# Histidinol-phosphate aminotransferase (hisC), Staphylococcus aureus

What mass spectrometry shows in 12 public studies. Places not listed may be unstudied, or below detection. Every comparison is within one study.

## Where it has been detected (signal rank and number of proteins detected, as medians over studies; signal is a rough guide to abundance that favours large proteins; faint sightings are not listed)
* cultured cells [no. 820 of 1500 (7 studies, 420 to 1100)]

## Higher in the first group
* A549 cell infection environment vs TSB medium — ciprofloxacin-resistant Staphylococcus aureus (strain NCTC 8325 background) — 2.4-fold (n=3)
* 500 µM 2,2-dipyridyl (6 h) vs untreated — Staphylococcus aureus USA300 LAC wild-type cells grown in TSB — 1.5-fold (n=3)
* cefazolin (16 µg/mL) vs untreated — Staphylococcus aureus USA300 JE2 cultures in BHI broth — 2.3-fold (n=3)
* growth on bovine serum vs growth on BHI — Staphylococcus aureus JE2 (MRSA) cultures grown on agar — 52-fold (n=5)
* growth in milk vs growth on BHI — Staphylococcus aureus JE2 (MRSA) cultures grown on agar — 21-fold (n=5)

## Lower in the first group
* ciprofloxacin-resistant vs ciprofloxacin-sensitive strain, both in TSB medium — ciprofloxacin-resistant Staphylococcus aureus (strain NCTC 8325 background) vs ciprofloxacin-sensitive Staphylococcus aureus (strain NCTC 8325 background) — 1.8-fold (n=3)
* monensin-resistant mutant 1 vs susceptible parent strain — Staphylococcus aureus USA300 JE2 strains grown in Mueller-Hinton broth — 1.8-fold (n=2)
* monensin-resistant mutant 2 vs susceptible parent strain — Staphylococcus aureus USA300 JE2 strains grown in Mueller-Hinton broth — 2.4-fold (n=2)
* monensin-resistant mutant 3 vs susceptible parent strain — Staphylococcus aureus USA300 JE2 strains grown in Mueller-Hinton broth — 1.8-fold (n=2)
* monensin-resistant mutant 4 vs susceptible parent strain — Staphylococcus aureus USA300 JE2 strains grown in Mueller-Hinton broth — 2.6-fold (n=2)
* growth in milk vs growth on bovine serum — Staphylococcus aureus JE2 (MRSA) cultures grown on agar — 2.3-fold (n=5)

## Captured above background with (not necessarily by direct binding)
* probe Cl-PM-P1 1 µM vs DMSO — probe-labelled Staphylococcus aureus USA300 cells, avidin pull-down — quantified only in Cl-P1 1 µM (n=4)